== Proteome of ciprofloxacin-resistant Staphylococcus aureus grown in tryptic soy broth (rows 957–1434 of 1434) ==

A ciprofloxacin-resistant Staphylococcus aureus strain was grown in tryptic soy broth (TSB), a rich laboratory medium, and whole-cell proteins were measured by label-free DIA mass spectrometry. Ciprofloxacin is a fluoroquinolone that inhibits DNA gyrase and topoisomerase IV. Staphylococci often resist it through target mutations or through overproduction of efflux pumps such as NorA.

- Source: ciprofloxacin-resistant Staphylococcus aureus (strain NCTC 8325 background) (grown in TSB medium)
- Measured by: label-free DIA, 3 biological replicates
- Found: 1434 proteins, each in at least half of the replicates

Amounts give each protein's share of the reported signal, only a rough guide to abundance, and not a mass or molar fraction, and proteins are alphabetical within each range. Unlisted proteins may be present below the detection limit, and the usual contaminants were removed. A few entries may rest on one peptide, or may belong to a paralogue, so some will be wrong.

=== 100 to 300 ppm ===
- 3-phosphoshikimate 1-carboxyvinyltransferase (aroA)
- Aspartate-semialdehyde dehydrogenase (asd)
- Putative cysteine ligase BshC (bshC)
- Diadenylate cyclase (dacA)
- GMP reductase (guaC)
- Heat-inducible transcription repressor HrcA (hrcA)
- Na(+)/H(+) antiporter subunit D1 (mnhD1)
- Na(+)/H(+) antiporter subunit E1 (mnhE1)
- Peptide methionine sulfoxide reductase MsrB (msrB)
- Formate acetyltransferase (pflB)
- DNA polymerase III PolC-type (polC)
- DNA repair protein RadA (radA)
- Ribosome maturation factor RimM (rimM)
- Ribonuclease Z (rnz)
- 1-pyrroline-5-carboxylate dehydrogenase (rocA)
- DNA-directed RNA polymerase subunit epsilon (rpoY)
- Regulatory protein YycH-like domain-containing protein (SAOUHSC_00023)
- Peptidase M20 dimerisation domain-containing protein (SAOUHSC_00057)
- ABC transporter domain-containing protein (SAOUHSC_00136)
- Type I restriction enzyme endonuclease subunit (SAOUHSC_00162)
- Glycine cleavage system protein H (SAOUHSC_00305)
- Protein-ADP-ribose hydrolase (SAOUHSC_00306)
- Na+-translocating membrane potential-generating system MpsC domain-containing protein (SAOUHSC_00414)
- Protein from nitrogen regulatory protein P-II (GLNB) family (SAOUHSC_00452)
- Uncharacterized protein (SAOUHSC_00618)
- ABC transporter, ATP-binding protein (SAOUHSC_00729)
- Probable ergothioneine transporter EgtUBC (SAOUHSC_00732)
- Epimerase family protein SAOUHSC_00792 (SAOUHSC_00792)
- UPF0337 protein SAOUHSC_00845 (SAOUHSC_00845)
- 5'-Nucleotidase C-terminal domain-containing protein (SAOUHSC_00960)
- Uncharacterized protein SAOUHSC_00996 (SAOUHSC_00996)
- Uncharacterized protein SAOUHSC_00997 (SAOUHSC_00997)
- TrkA family potassium uptake protein (SAOUHSC_01034)
- Spermidine/putrescine ABC transporter, spermidine/putrescine-binding protein, putative (SAOUHSC_01049)
- Glycerophosphoryl diester phosphodiesterase, putative (SAOUHSC_01071)
- Dynamin N-terminal domain-containing protein (SAOUHSC_01455)
- YpoC-like domain-containing protein (SAOUHSC_01468)
- Uncharacterized protein (SAOUHSC_01470)
- HTH araC/xylS-type domain-containing protein (SAOUHSC_01600)
- Rhomboid family protein (SAOUHSC_01649)
- PhoH-like protein (SAOUHSC_01673)
- Uncharacterized protein (SAOUHSC_01812)
- Staphylococcal protein (SAOUHSC_01899)
- DNA-binding response regulator, putative (SAOUHSC_01980)
- RNA methyltransferase, TrmA family, putative (SAOUHSC_02113)
- Fructokinase, putative (SAOUHSC_02267)
- tRNA threonylcarbamoyladenosine biosynthesis protein TsaE (SAOUHSC_02280)
- NAD(P)-binding domain-containing protein (SAOUHSC_02387)
- Major facilitator superfamily (MFS) profile domain-containing protein (SAOUHSC_02420)
- lysostaphin (SAOUHSC_02464)
- Inositol monophosphatase family protein (SAOUHSC_02584)
- HTH deoR-type domain-containing protein (SAOUHSC_02585)
- MOSC domain-containing protein (SAOUHSC_02613)
- Uncharacterized protein (SAOUHSC_02628)
- Carboxymuconolactone decarboxylase-like domain-containing protein (SAOUHSC_02774)
- DUF3427 domain-containing protein (SAOUHSC_02790)
- ABC transporter domain-containing protein (SAOUHSC_02820)
- D-lactate dehydrogenase (SAOUHSC_02875)
- HTH marR-type domain-containing protein (SAOUHSC_02961)
- Staphyloferrin A synthase (sfnaB)
- Ribitol-5-phosphate cytidylyltransferase 2 (tarI')
- tRNA 5-hydroxyuridine methyltransferase (trmR)
- Uracil-DNA glycosylase (ung)
- Sensor protein kinase WalK (walK)

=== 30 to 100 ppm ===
- Holo-[acyl-carrier-protein] synthase (acpS)
- ATP-dependent helicase/nuclease subunit A (addA)
- ATP-dependent helicase/deoxyribonuclease subunit B (addB)
- Alanine dehydrogenase 1 (ald1)
- Alanine dehydrogenase 2 (ald2)
- Putative aldehyde dehydrogenase AldA (aldA)
- Arginine deiminase (arcA)
- Ornithine carbamoyltransferase (argF)
- Argininosuccinate synthase (argG)
- Argininosuccinate lyase (argH)
- Response regulator ArlR (arlR)
- Signal transduction histidine-protein kinase ArlS (arlS)
- Chorismate synthase (aroC)
- Shikimate dehydrogenase (NADP(+)) (aroE)
- Accessory Sec system protein Asp1 (asp1)
- FMN-dependent NADH:quinone oxidoreductase (azoR)
- Adenosylmethionine-8-amino-7-oxononanoate aminotransferase (bioA)
- Bifunctional ligase/repressor BirA (birA)
- Coproporphyrinogen III oxidase (cgoX)
- Putative competence-damage inducible protein (cinA)
- ATP-dependent Clp protease ATP-binding subunit ClpL (clpL)
- Metal-staphylopine-binding protein CntA (cntA)
- Copper-exporting P-type ATPase (copA)
- Magnesium transport protein CorA (corA)
- Protoheme IX farnesyltransferase (ctaB)
- Probable inorganic carbon transporter subunit DabA (dabA)
- 4-hydroxy-tetrahydrodipicolinate synthase (dapA)
- 4-hydroxy-tetrahydrodipicolinate reductase (dapB)
- Replicative helicase loading/DNA remodeling protein DnaB (dnaB)
- DNA polymerase III subunit alpha (dnaE)
- Energy-coupling factor transporter transmembrane protein EcfT (ecfT)
- Fibronectin-binding protein A (fnbA)
- Protein GlcT (glcT)
- Response regulator protein GraR (graR)
- UDP-N-acetylglucosamine--peptide N-acetylglucosaminyltransferase GtfA subunit (gtfA)
- GTPase HflX (hflX)
- Transcriptional regulatory protein HptR (hptR)
- Heme response regulator HssR (hssR)
- Formimidoylglutamase (hutG)
- Biofilm operon icaADBC HTH-type negative transcriptional regulator IcaR (icaR)
- Heme oxygenase (staphylobilin-producing) 1 (isdG)
- Iron-regulated surface determinant protein H (isdH)
- Heme oxygenase (staphylobilin-producing) 2 (isdI)
- 6-phospho-beta-galactosidase (lacG)
- Lactose phosphotransferase system repressor (lacR)
- Octanoyl-[GcvH]:protein N-octanoyltransferase (lipL)
- Protein-arginine kinase activator protein (mcsA)
- Protein-arginine kinase (mcsB)
- o-succinylbenzoate synthase (menC)
- 2-succinylbenzoate--CoA ligase (menE)
- 5-methyltetrahydropteroyltriglutamate--homocysteine methyltransferase (metE)
- Putative antiporter subunit mnhA2 (mnhA2)
- Na(+)/H(+) antiporter subunit G1 (mnhG1)
- tRNA (mnm(5)s(2)U34)-methyltransferase (mnmM)
- Cyclic pyranopterin monophosphate synthase (moaC)
- Transcriptional regulator MraZ (mraZ)
- Peptide methionine sulfoxide reductase MsrA 1 (msrA1)
- Mannitol-1-phosphate 5-dehydrogenase (mtlD)
- DNA mismatch repair protein MutL (mutL)
- DNA mismatch repair protein MutS (mutS)
- Probable nicotinate-nucleotide adenylyltransferase (nadD)
- Putative N-acetylmannosamine-6-phosphate 2-epimerase (nanE)
- Nickel-binding protein NikA (nikA)
- Protein NrdI (nrdI)
- 2-oxoglutarate dehydrogenase E1 component (odhA)
- Aspartate 1-decarboxylase (panD)
- Phosphoglucomutase (pgcA)
- Replication restart protein PriA (priA)
- Phosphoribosylaminoimidazole-succinocarboxamide synthase (purC)
- N5-carboxyaminoimidazole ribonucleotide mutase (purE)
- Amidophosphoribosyltransferase (purF)
- Bifunctional purine biosynthesis protein PurH (purH)
- Phosphoribosylformylglycinamidine synthase subunit PurL (purL)
- Phosphoribosylformylglycinamidine cyclo-ligase (purM)
- Phosphoribosylglycinamide formyltransferase (purN)
- Phosphoribosylformylglycinamidine synthase subunit PurQ (purQ)
- Phosphoribosylformylglycinamidine synthase subunit PurS (purS)
- Sodium/proline symporter (putP)
- Q2FXF4
- Epoxyqueuosine reductase QueH (queH)
- ATP-dependent RecD2 DNA helicase (recD2)
- ATP-dependent DNA helicase RecG (recG)
- DNA repair protein RecO (recO)
- Regulatory protein RecX (recX)
- Ribonuclease HIII (rnhC)
- Ribonuclease M5 (rnmV)
- Ornithine aminotransferase (rocD)
- Ribulose-phosphate 3-epimerase (rpe)
- Rqc2 homolog RqcH (rqcH)
- Small ribosomal subunit biogenesis GTPase RsgA (rsgA)
- DUF2232 domain-containing protein (SAOUHSC_00014)
- Regulatory protein YycH domain-containing protein (SAOUHSC_00022)
- Metallo-beta-lactamase domain-containing protein (SAOUHSC_00024)
- Gram-positive cocci surface proteins LPxTG domain-containing protein (SAOUHSC_00025)
- PhoU domain-containing protein (SAOUHSC_00060)
- Diacetyl reductase [(S)-acetoin forming] (SAOUHSC_00086)
- Transcriptional regulator, GntR family, putative (SAOUHSC_00096)
- Aldehyde-alcohol dehydrogenase (SAOUHSC_00113)
- UDP-N-acetylglucosamine 2-epimerase (non-hydrolyzing) (SAOUHSC_00129)
- Peptide ABC transporter, ATP-binding protein, putative (SAOUHSC_00167)
- DUF488 domain-containing protein (SAOUHSC_00202)
- Inosine/uridine-preferring nucleoside hydrolase domain-containing protein (SAOUHSC_00211)
- Methyltransferase domain-containing protein (SAOUHSC_00237)
- HTH lacI-type domain-containing protein (SAOUHSC_00242)
- Choloylglycine hydrolase/NAAA C-terminal domain-containing protein (SAOUHSC_00247)
- Putative hemin transport system permease protein HrtB (SAOUHSC_00285)
- Putative hemin import ATP-binding protein HrtA (SAOUHSC_00287)
- MurR/RpiR family transcriptional regulator (SAOUHSC_00297)
- BD-FAE-like domain-containing protein (SAOUHSC_00301)
- NADH:flavin oxidoreductase/NADH oxidase N-terminal domain-containing protein (SAOUHSC_00302)
- lipoate--protein ligase (SAOUHSC_00308)
- HTH marR-type domain-containing protein (SAOUHSC_00314)
- VOC domain-containing protein (SAOUHSC_00318)
- Luciferase-like domain-containing protein (SAOUHSC_00319)
- DUF1398 domain-containing protein (SAOUHSC_00330)
- Uncharacterized protein (SAOUHSC_00363)
- Uncharacterized protein (SAOUHSC_00370)
- General stress protein 17M-like domain-containing protein (SAOUHSC_00371)
- CobW C-terminal domain-containing protein (SAOUHSC_00410)
- Serine aminopeptidase S33 domain-containing protein (SAOUHSC_00417)
- Alpha,alpha-phosphotrehalase (SAOUHSC_00438)
- Trehalose operon repressor (SAOUHSC_00439)
- N-acetyltransferase domain-containing protein (SAOUHSC_00441)
- DNA polymerase III subunit delta' (SAOUHSC_00454)
- PSP1 C-terminal domain-containing protein (SAOUHSC_00455)
- Veg protein (SAOUHSC_00465)
- Septum formation initiator family protein (SAOUHSC_00482)
- Deoxynucleoside kinase domain-containing protein (SAOUHSC_00540)
- Glycosyl transferase family 1 domain-containing protein (SAOUHSC_00547)
- Glycosyl transferase family 1 domain-containing protein (SAOUHSC_00548)
- Hydrolase, haloacid dehalogenase-like (SAOUHSC_00555)
- APC family permease (SAOUHSC_00569)
- Threonine/serine exporter-like N-terminal domain-containing protein (SAOUHSC_00572)
- LXG domain-containing protein (SAOUHSC_00584)
- DUF443 domain-containing protein (SAOUHSC_00599)
- DUF1934 family protein (SAOUHSC_00610)
- Haloacid dehalogenase-like hydrolase, putative (SAOUHSC_00615)
- Uncharacterized protein (SAOUHSC_00617)
- Cation/H+ exchanger transmembrane domain-containing protein (SAOUHSC_00633)
- Manganese transport regulator (SAOUHSC_00638)
- Penicillin-binding protein 4, putative (SAOUHSC_00646)
- Probable heme-iron transport system permease protein IsdF (SAOUHSC_00654)
- phosphoenolpyruvate--glycerone phosphotransferase (SAOUHSC_00656)
- Uncharacterized protein (SAOUHSC_00659)
- Putative hemin import ATP-binding protein HrtA (SAOUHSC_00667)
- Uncharacterized protein (SAOUHSC_00686)
- Amino acid ABC transporter ATP-binding/permease protein (SAOUHSC_00693)
- Chorismate-utilising enzyme C-terminal domain-containing protein (SAOUHSC_00723)
- DNA helicase RecQ (SAOUHSC_00730)
- Carnitine transport ATP-binding protein OpuCA (SAOUHSC_00731)
- ABC transporter domain-containing protein (SAOUHSC_00748)
- Bacillithiol system redox-active protein YtxJ (SAOUHSC_00755)
- Threonine/serine exporter-like N-terminal domain-containing protein (SAOUHSC_00759)
- Uncharacterized membrane protein SAOUHSC_00760 (SAOUHSC_00760)
- DegV family protein (SAOUHSC_00764)
- HD domain-containing protein (SAOUHSC_00774)
- UvrABC system protein B (SAOUHSC_00779)
- Tetratricopeptide repeat protein (SAOUHSC_00784)
- Gluconeogenesis factor (SAOUHSC_00788)
- Glycolytic operon regulator (SAOUHSC_00794)
- DUF5067 domain-containing protein (SAOUHSC_00808)
- N-acetyltransferase domain-containing protein (SAOUHSC_00811)
- N-acetyltransferase domain-containing protein (SAOUHSC_00830)
- Disulfide oxidoreductase (SAOUHSC_00874)
- Na+/H+ antiporter family protein (SAOUHSC_00880)
- ABC transmembrane type-1 domain-containing protein (SAOUHSC_00923)
- ABC transmembrane type-1 domain-containing protein (SAOUHSC_00924)
- Oligopeptide ABC transporter, ATP-binding protein, putative (SAOUHSC_00926)
- CYTH domain-containing protein (SAOUHSC_00940)
- Magnesium transporter MgtE (SAOUHSC_00945)
- RCK C-terminal domain-containing protein (SAOUHSC_00946)
- TerC family protein (SAOUHSC_00957)
- Serine protease HtrA-like (SAOUHSC_00958)
- N-acetyltransferase domain-containing protein (SAOUHSC_00979)
- isochorismate synthase (SAOUHSC_00982)
- Aminotransferase (SAOUHSC_00989)
- Acyltransferase 3 domain-containing protein (SAOUHSC_00991)
- DUF4064 domain-containing protein (SAOUHSC_01051)
- DUF2197 domain-containing protein (SAOUHSC_01060)
- SCP-like extracellular protein (SAOUHSC_01069)
- YlbF family regulator (SAOUHSC_01070)
- DUF7147 domain-containing protein (SAOUHSC_01073)
- DNA polymerase beta (SAOUHSC_01098)
- Succinate dehydrogenase cytochrome b-558 subunit, putative (SAOUHSC_01103)
- Phosphoesterase (SAOUHSC_01108)
- Beta-class phenol-soluble modulin (SAOUHSC_01135)
- Noncanonical pyrimidine nucleotidase, YjjG family (SAOUHSC_01137)
- Purine nucleoside phosphorylase (SAOUHSC_01152)
- RNA-binding S4 domain-containing protein (SAOUHSC_01156)
- PhnB-like domain-containing protein (SAOUHSC_01174)
- Lipoprotein (SAOUHSC_01180)
- protein-serine/threonine phosphatase (SAOUHSC_01186)
- Thiamine diphosphokinase (SAOUHSC_01190)
- UPF0122 protein SAOUHSC_01206 (SAOUHSC_01206)
- Aminoacyltransferase FemA (SAOUHSC_01220)
- Ribosomal protein eL8/eL30/eS12/Gadd45 domain-containing protein (SAOUHSC_01245)
- HTH gntR-type domain-containing protein (SAOUHSC_01254)
- DUF3388 domain-containing protein (SAOUHSC_01258)
- Thiamine-binding protein domain-containing protein (SAOUHSC_01268)
- YlbF family regulator (SAOUHSC_01270)
- Thermonuclease (SAOUHSC_01316)
- Homoserine dehydrogenase (SAOUHSC_01320)
- Threonine synthase (SAOUHSC_01321)
- CAP domain-containing protein (SAOUHSC_01332)
- DUF1453 family protein (SAOUHSC_01340)
- SWIM-type domain-containing protein (SAOUHSC_01376)
- Uncharacterized hydrolase SAOUHSC_01399 (SAOUHSC_01399)
- 5-bromo-4-chloroindolyl phosphate hydrolase (SAOUHSC_01407)
- Putative branched-chain amino acid carrier protein SAOUHSC_01411 (SAOUHSC_01411)
- VWFA domain-containing protein (SAOUHSC_01412)
- CCA tRNA nucleotidyltransferase (SAOUHSC_01474)
- Heptaprenyl pyrophosphate synthase subunit A (SAOUHSC_01488)
- asparaginase (SAOUHSC_01497)
- NUDIX domain protein (SAOUHSC_01593)
- NADP-dependent oxidoreductase domain-containing protein (SAOUHSC_01594)
- Alpha-amylase (SAOUHSC_01601)
- Putative aromatic acid exporter C-terminal domain-containing protein (SAOUHSC_01609)
- Uncharacterized protein (SAOUHSC_01648)
- 5-formyltetrahydrofolate cyclo-ligase (SAOUHSC_01650)
- ABC transporter, putative (SAOUHSC_01657)
- Iron transporter (SAOUHSC_01675)
- Ribosomal RNA small subunit methyltransferase E (SAOUHSC_01680)
- Heme chaperone HemW (SAOUHSC_01686)
- Fido domain-containing protein (SAOUHSC_01706)
- cysteine desulfurase (SAOUHSC_01727)
- Luciferase-like domain-containing protein (SAOUHSC_01728)
- UPF0337 protein SAOUHSC_01730 (SAOUHSC_01730)
- Replication-associated recombination protein A (SAOUHSC_01734)
- Single-stranded-DNA-specific exonuclease RecJ (SAOUHSC_01744)
- DNA-3-methyladenine glycosylase I (SAOUHSC_01768)
- Uncharacterized protein (SAOUHSC_01781)
- Glyceraldehyde-3-phosphate dehydrogenase (SAOUHSC_01794)
- Formamidopyrimidine-DNA glycosylase (SAOUHSC_01796)
- Two-component response regulator, putative (SAOUHSC_01800)
- CBS domain-containing protein (SAOUHSC_01813)
- Aminotransferase class V domain-containing protein (SAOUHSC_01825)
- HAD family hydrolase (SAOUHSC_01835)
- Pseudouridine synthase (SAOUHSC_01870)
- Putative membrane protein insertion efficiency factor (SAOUHSC_01914)
- Serine hydrolase family protein (SAOUHSC_01958)
- ABC transporter, permease protein, putative (SAOUHSC_01991)
- Putative multidrug export ATP-binding/permease protein SAOUHSC_02003 (SAOUHSC_02003)
- Nucleoside triphosphate/diphosphate phosphatase (SAOUHSC_02004)
- Metal-dependent hydrolase (SAOUHSC_02006)
- ABC transporter domain-containing protein (SAOUHSC_02009)
- Uncharacterized protein (SAOUHSC_02010)
- Conserved hypothetical phage protein (SAOUHSC_02090)
- UPF0435 protein SAOUHSC_02093 (SAOUHSC_02093)
- Sensor protein VraS (SAOUHSC_02099)
- His repressor (SAOUHSC_02125)
- Staphostatin A domain-containing protein (SAOUHSC_02129)
- Peptidase C45 hydrolase domain-containing protein (SAOUHSC_02146)
- DUF1700 domain-containing protein (SAOUHSC_02148)
- Uncharacterized leukocidin-like protein 2 (SAOUHSC_02243)
- Probable succinyl-diaminopimelate desuccinylase (SAOUHSC_02244)
- Accessory gene regulator protein A (SAOUHSC_02265)
- Uncharacterized protein (SAOUHSC_02272)
- YwpF protein (SAOUHSC_02335)
- DUF2529 domain-containing protein (SAOUHSC_02367)
- Mannose-6-phosphate isomerase (SAOUHSC_02385)
- Cation efflux family protein, putative (SAOUHSC_02389)
- Cof-type HAD-IIB family hydrolase (SAOUHSC_02396)
- Uncharacterized protein (SAOUHSC_02427)
- Uncharacterized protein (SAOUHSC_02428)
- Alanine racemase N-terminal domain-containing protein (SAOUHSC_02433)
- Zinc-type alcohol dehydrogenase-like protein (SAOUHSC_02445)
- NADP-dependent oxidoreductase domain-containing protein (SAOUHSC_02460)
- Uncharacterized hydrolase SAOUHSC_02465 (SAOUHSC_02465)
- NCS2 family permease (SAOUHSC_02516)
- N-acetyltransferase domain-containing protein (SAOUHSC_02519)
- Molybdopterin-guanine dinucleotide biosynthesis protein MobB (SAOUHSC_02541)
- Inosine/uridine-preferring nucleoside hydrolase domain-containing protein (SAOUHSC_02553)
- YokE-like PH domain-containing protein (SAOUHSC_02568)
- HAD family hydrolase (SAOUHSC_02594)
- Hex regulon repressor, putative (SAOUHSC_02599)
- ABC-2 type transporter transmembrane domain-containing protein (SAOUHSC_02618)
- HTH tetR-type domain-containing protein (SAOUHSC_02631)
- N-acetyltransferase domain-containing protein (SAOUHSC_02651)
- Ferredoxin--NADP reductase (SAOUHSC_02654)
- Magnesium transporter CorA family protein (SAOUHSC_02660)
- PTS system sucrose-specific IIBC component (SAOUHSC_02662)
- Transcriptional regulator, putative (SAOUHSC_02664)
- Pyridoxamine 5'-phosphate oxidase N-terminal domain-containing protein (SAOUHSC_02665)
- Nitrate reductase, beta subunit (SAOUHSC_02680)
- nitrate reductase (quinone) (SAOUHSC_02681)
- Assimilatory nitrite reductase [NAD(P)H], large subunit, putative (SAOUHSC_02684)
- ZinT domain-containing protein (SAOUHSC_02690)
- Aminoacyltransferase FemA (SAOUHSC_02696)
- Major facilitator superfamily (MFS) profile domain-containing protein (SAOUHSC_02700)
- Aminotransferase class I/classII large domain-containing protein (SAOUHSC_02713)
- Glycerate kinase, putative (SAOUHSC_02723)
- Membrane protein, putative (SAOUHSC_02733)
- Quinolone resistance protein NorB (SAOUHSC_02740)
- Amino acid transporter, putative (SAOUHSC_02742)
- Quaternary amine transport ATP-binding protein (SAOUHSC_02744)
- Carboxylic ester hydrolase (SAOUHSC_02751)
- DUF1307 domain-containing protein (SAOUHSC_02759)
- Glutamate synthase alpha subunit, putative (SAOUHSC_02760)
- DUF2188 domain-containing protein (SAOUHSC_02812)
- Integral membrane protein (SAOUHSC_02814)
- VOC domain-containing protein (SAOUHSC_02828)
- HTH lysR-type domain-containing protein (SAOUHSC_02852)
- HTH tetR-type domain-containing protein (SAOUHSC_02867)
- HTH tetR-type domain-containing protein (SAOUHSC_02891)
- NmrA-like domain-containing protein (SAOUHSC_02895)
- HTH-type transcriptional regulator SAOUHSC_02897 (SAOUHSC_02897)
- Uncharacterized protein (SAOUHSC_02910)
- Amino acid permease (SAOUHSC_02923)
- Betaine-aldehyde dehydrogenase (SAOUHSC_02933)
- Anaerobic ribonucleoside-triphosphate reductase, putative (SAOUHSC_02942)
- histidine kinase (SAOUHSC_02955)
- Mannose-6-phosphate isomerase (SAOUHSC_02976)
- N-acetylmuramoyl-L-alanine amidase domain-containing protein SAOUHSC_02979 (SAOUHSC_02979)
- Isochorismatase-like domain-containing protein (SAOUHSC_02980)
- NodB homology domain-containing protein (SAOUHSC_03016)
- Sodium, sulfate symporter, putative (SAOUHSC_03030)
- ParB-like N-terminal domain-containing protein (SAOUHSC_03049)
- Nuclease SbcCD subunit C (sbcC)
- Nuclease SbcCD subunit D (sbcD)
- D-ornithine--citrate ligase (sfnaD)
- Chromosome partition protein Smc (smc)
- Serine-rich adhesin for platelets (sraP)
- Sensor protein SrrB (srrB)
- Teichoic acid glycerol-phosphate primase (tarB)
- Ribulose-5-phosphate reductase 2 (tarJ')
- Membrane-associated protein TcaA (tcaA)
- Aminopyrimidine aminohydrolase (tenA)
- Thiamine-phosphate synthase (thiE)
- tRNA(Ile)-lysidine synthase (tilS)
- tRNA uridine(34) hydroxylase (trhO)
- Anthranilate phosphoribosyltransferase (trpD)
- Processive diacylglycerol beta-glucosyltransferase (ugtP)
- Tyrosine recombinase XerC (xerC)
- Exodeoxyribonuclease 7 large subunit (xseA)
- Endoribonuclease YbeY (ybeY)

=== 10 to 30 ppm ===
- Acylphosphatase (acyP)
- N-acetyl-gamma-glutamyl-phosphate reductase (argC)
- Shikimate kinase (aroK)
- Cell division protein DivIB (divIB)
- DNA primase (dnaG)
- Type VII secretion system protein EssB (essB)
- UDP-N-acetylglucosamine--peptide N-acetylglucosaminyltransferase stabilizing protein GtfB (gtfB)
- Phospholipase C (hlb)
- Heme sensor protein HssS (hssS)
- Oxygen sensor histidine kinase NreB (nreB)
- Phosphoenolpyruvate carboxykinase (ATP) (pckA)
- Pyrrolidone-carboxylate peptidase (pcp)
- Phosphonates import ATP-binding protein PhnC (phnC)
- N5-carboxyaminoimidazole ribonucleotide synthase (purK)
- Probable quinol oxidase subunit 3 (qoxC)
- Ribonuclease P protein component (rnpA)
- HTH araC/xylS-type domain-containing protein (SAOUHSC_00056)
- Branched-chain amino acid transport system carrier protein (SAOUHSC_00151)
- GP-PDE domain-containing protein (SAOUHSC_00190)
- Glutaryl-CoA dehydrogenase (SAOUHSC_00197)
- 6-phospho-beta-glucosidase, putative (SAOUHSC_00236)
- TIGR01741 family protein (SAOUHSC_00277)
- Luciferase-like domain-containing protein (SAOUHSC_00304)
- Chromosome partioning protein, ParB family, putative (SAOUHSC_00342)
- Putative proline/betaine transporter (SAOUHSC_00556)
- Putative acetyl-CoA C-acetyltransferase VraB (SAOUHSC_00558)
- AB hydrolase-1 domain-containing protein (SAOUHSC_00619)
- Major facilitator superfamily protein superfamily (SAOUHSC_00681)
- Deoxyribodipyrimidine photolyase, putative (SAOUHSC_00699)
- Thioesterase domain-containing protein (SAOUHSC_00881)
- HTH cro/C1-type domain-containing protein (SAOUHSC_01045)
- UPF0298 protein SAOUHSC_01072 (SAOUHSC_01072)
- Uncharacterized protein (SAOUHSC_01264)
- VOC domain-containing protein (SAOUHSC_01415)
- UPF0398 protein SAOUHSC_01463 (SAOUHSC_01463)
- Ferredoxin, putative (SAOUHSC_01504)
- Methyltransferase domain-containing protein (SAOUHSC_01694)
- Uncharacterized protein (SAOUHSC_01729)
- DUF4930 family protein (SAOUHSC_01761)
- Uroporphyrinogen-III synthase (SAOUHSC_01773)
- Aminotransferase class V domain-containing protein (SAOUHSC_01832)
- D-3-phosphoglycerate dehydrogenase (SAOUHSC_01833)
- UPF0754 membrane protein SAOUHSC_01978 (SAOUHSC_01978)
- histidine kinase (SAOUHSC_01981)
- Aromatic acid exporter family protein (SAOUHSC_02001)
- Teichoic acid translocation permease protein TagG (SAOUHSC_02008)
- Cytosolic protein (SAOUHSC_02014)
- Exonuclease domain-containing protein (SAOUHSC_02110)
- HD domain-containing protein (SAOUHSC_02324)
- Threonylcarbamoyl-AMP synthase (SAOUHSC_02357)
- Mannitol-specific phosphotransferase enzyme IIA component (SAOUHSC_02402)
- Major facilitator superfamily (MFS) profile domain-containing protein (SAOUHSC_02531)
- MurR/RpiR family transcriptional regulator (SAOUHSC_02589)
- SDR family oxidoreductase (SAOUHSC_02604)
- Sodium/glutamate symporter (SAOUHSC_02622)
- Uncharacterized protein (SAOUHSC_02626)
- DUF218 domain-containing protein (SAOUHSC_02638)
- GAF domain-containing protein (SAOUHSC_02677)
- uroporphyrinogen-III C-methyltransferase (SAOUHSC_02682)
- Membrane protein, putative (SAOUHSC_02753)
- VOC domain-containing protein (SAOUHSC_02825)
- Uncharacterized protein (SAOUHSC_02827)
- L-serine dehydratase (SAOUHSC_02839)
- N-((2S)-2-amino-2-carboxyethyl)-L-glutamate dehydrogenase (sbnB)
- Hydroxyethylthiazole kinase (thiM)

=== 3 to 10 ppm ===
- 5-oxoprolinase subunit A (pxpA)
- DNA replication and repair protein RecF (recF)
- Lipoprotein, putative (SAOUHSC_00186)
- YwdI family protein (SAOUHSC_00565)
- CobW C-terminal domain-containing protein (SAOUHSC_00695)
- Anthranilate synthase component 1 (SAOUHSC_01366)
- Cytidine deaminase (SAOUHSC_01670)
- DUF4352 domain-containing protein (SAOUHSC_01919)
- [Ribosomal protein bS18]-alanine N-acetyltransferase (SAOUHSC_02278)
- DUF4467 domain-containing protein (SAOUHSC_02695)
- CPBP family intramembrane metalloprotease (SAOUHSC_02761)
- Probable ketoamine kinase SAOUHSC_02908 (SAOUHSC_02908)
- DoxX family protein (SAOUHSC_02994)
- tRNA-specific adenosine deaminase (tadA)